# I79_020038, E3 ubiquitin-protein ligase UBR4, Cricetulus griseus [G3I905]

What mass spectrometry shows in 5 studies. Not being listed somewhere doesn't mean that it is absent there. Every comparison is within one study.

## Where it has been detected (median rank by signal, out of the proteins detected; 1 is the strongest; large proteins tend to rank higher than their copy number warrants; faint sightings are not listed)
- CHO-K1 cells — rank 500 of 4400 (3 studies, 240 to 1600)
- CHO cells — rank 450 of 1100 (1 study)
- CHO-K1GS cells — rank 1500 of 4700 (1 study)

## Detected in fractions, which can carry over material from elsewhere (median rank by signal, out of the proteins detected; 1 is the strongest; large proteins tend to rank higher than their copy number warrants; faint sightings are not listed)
- CHO cells, subcellular fractions pooled — rank 1100 of 4600 (1 study)